Cyp2b10 (Cytochrome P450 2B10) in Mus musculus

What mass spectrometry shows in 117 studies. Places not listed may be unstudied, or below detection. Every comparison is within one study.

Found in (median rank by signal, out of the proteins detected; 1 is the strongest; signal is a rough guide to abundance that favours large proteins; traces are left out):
  lacrimal gland: no. 120 of 1500 (1 study)
  lung: no. 390 of 5000 (22 studies, middle half 270 to 660)
  trachea: no. 250 of 1300 (1 study)
  intestinal villus: no. 360 of 1000 (1 study)
  alveolar type 2 cells: no. 760 of 3700 (1 study)
  hepatocytes: no. 1000 of 6600 (3 studies, 350 to 1900)
  jejunum: no. 890 of 4500 (4 studies, 330 to 2300)
  lung tumor: no. 990 of 5500 (1 study)
  intestine: no. 1000 of 4500 (3 studies, 620 to 1100)
  intestinal organoids: no. 1200 of 4600 (3 studies, 350 to 1800)
  liver: no. 1700 of 5100 (53 studies, middle half 1000 to 2800)
  brown adipose tissue: no. 1600 of 4700 (8 studies, middle half 880 to 2400)
  small intestine: no. 1700 of 5200 (3 studies, 140 to 2700)
  primary hepatocytes: no. 1700 of 4900 (2 studies, 410 to 3000)
  small intestine epithelium: no. 1800 of 4200 (2 studies, 1700 to 1800)
  lung neutrophils: no. 2000 of 3800 (1 study)
  Paneth cells (Mus musculus with Salmonella enterica): no. 2200 of 4600 (1 study)
  Paneth cells: no. 2400 of 4600 (1 study)
  alveolar macrophages: no. 2200 of 4000 (1 study)
  submandibular gland: no. 2200 of 3900 (1 study)
  sublingual gland: no. 2500 of 3900 (1 study)
  adipose tissue: no. 3300 of 6500 (1 study)
  kidney: no. 4500 of 11000 (1 study)
  heart: no. 3200 of 4900 (2 studies, 2300 to 4100)
  stomach: no. 4100 of 7100 (1 study)
  subcutaneous adipose tissue: no. 4800 of 8700 (1 study)
  visceral adipose tissue: no. 5500 of 8700 (1 study)

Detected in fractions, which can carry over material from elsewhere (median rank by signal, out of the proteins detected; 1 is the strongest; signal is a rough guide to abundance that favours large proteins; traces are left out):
  lung, extracellular vesicles: no. 86 of 2600 (1 study)
  intestinal organoids, mitochondria: no. 130 of 2700 (1 study)
  lung, nuclear extract: no. 230 of 7400 (1 study)
  lung, integral membranes: no. 170 of 2200 (1 study)
  intestine, integral membranes: no. 160 of 1900 (1 study)
  liver, nuclear extract: no. 440 of 6500 (1 study)
  primary hepatocytes, insoluble fraction: no. 400 of 2200 (1 study)
  lung, soluble fraction: no. 560 of 1900 (1 study)
  liver, mitochondria: no. 690 of 2700 (1 study)
  liver, extracellular matrix: no. 810 of 2800 (1 study)
  liver, cytoplasm: no. 1300 of 6600 (1 study)

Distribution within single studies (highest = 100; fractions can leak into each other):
  lung 100
  liver 100, kidney 17, brain 16
  lung 100, liver 18, small intestine 10, stomach 5, down to subcutaneous white adipose tissue 3
  paw skin 100

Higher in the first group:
  mouse small intestinal organoids grown in culture; hymeglusin vs untreated control: 2.6x (n=3)
  mini-gut organoids grown from mouse Lgr5+ intestinal stem cells in Matrigel; differentiated enterocyte-like state (Wnt inhibition with IWP-2) vs crypt-like state (Wnt stimulation with CHIR99021): 22x (n=3)
  mini-gut organoids grown in Matrigel from mouse Lgr5+ intestinal stem cells; differentiated (Wnt inhibition, IWP-2) vs crypt-like (Wnt stimulation, CHIR99021): 22x (n=3)
  liver of BALB/c nude mice; SEKI melanoma xenograft cachexia vs tumour-free controls, males: 1.4x (n=2)
  liver of male C57BL/6 mice; CCl4 vs olive oil control: 4.2x (n=3)
  livers of adult female mice after 24 h fasting; hepatocyte Tsc1 knockout vs wild type: 1.7x (n=4)
  liver of aged male C57BL/6J mice; polypharmacy vs untreated control: 18x (n=8)
  liver of mice; high-fat diet vs low-fat diet: 4.1x (n=5)
  primary hepatocytes isolated from liver of adult male C57BL/6NTac mice and 2D-cultured vs liver of adult male C57BL/6NTac mice; 24 h 2D culture of primary hepatocytes vs whole liver: quantified only in Cultured 24 h (n=8)
  back skin of adult mice; cligosiban vs vehicle gel, both with imiquimod: 1.6x (n=6)

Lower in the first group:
  interscapular brown adipose tissue of mice; high-fat diet vs normal chow diet: 3.4x (n=4)
  brown adipose tissue of mice; Emc3 knockout vs floxed control: 12x (n=3)
  mitochondria-enriched fractions from early-passage intestinal organoids of C57BL/6 mice; Keap1 knockdown vs wild type: 3x (n=3)
  Lin-negative leukemia stem cells sorted from spleens of leukemic mice; Slc6a6 (TauT) knockout vs wild type: 4.1x (n=5)
  mitochondria isolated from liver of adult C3H/HeJ mice; DEN-induced tumor vs saline-treated liver: 12x (n=8)
  liver of male C57BL/6 mice; NPLC0393 vs no NPLC0393, both with CCl4: 1.9x (n=3)
  liver of mice; HPRT1 DsiRNA lipid nanoparticles vs no lipid nanoparticles, wild type: 3.3x (n=3)
  livers of adult female mice after 24 h fasting; hepatocyte Tsc1 knockout with RagA GTP vs wild type: 1.6x (n=4)
  liver of mice; advanced NASH (fibrotic) vs normal: 2.1x (n=8)
  liver of aged male C57BL/6J mice; deprescribed polypharmacy vs continued polypharmacy: 20x (n=8)
  liver of adult male CD2F1 mice; C26 tumour-bearing cachexia vs PBS control, both vehicle-treated: 1.7x (n=4)
  liver of mice; high-fat diet vs chow diet, vehicle-treated: quantified only in chow vehicle (n=4)
  lung tissue of mice; bleomycin-induced fibrosis at day 28 vs healthy day 0: 2.2x (n=4)
  lung tissue of mice; bleomycin vs saline, in Vcan heterozygous mice: 2.8x (n=3)
  lung of adult C57BL/6J mice; bleomycin (21 days) vs PBS, in wild type: 1.7x (n=3)
  back skin of adult mice; imiquimod with vehicle gel vs vehicle gel only: 2.1x (n=6)

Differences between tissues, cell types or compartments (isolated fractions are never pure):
  laser-capture microdissected regions of mouse small intestine; crypt region (Paneth cell-enriched) vs villi: 34x lower (n=3)
  Mus musculus nuclear extract; kidney vs liver, ZT4: 64x lower (n=3)
  Mus musculus; Lgr5-high cells vs Lgr5-low cells: 5.3x lower (n=12)
  hepatocytes sorted by CD73 and E-cadherin from mouse liver; lobule layer 8 vs lobule layer 1: 7.7x lower (n=5)
  Mus musculus; liver vs brain: 6.2x higher (n=2)
  Mus musculus; lung vs kidney: quantified only in lung (n=3)
  Mus musculus membranes; lung vs liver: 7.6x higher (n=3)
  Mus musculus nuclear extract; lung vs liver, ZT7: 2.4x higher (n=3)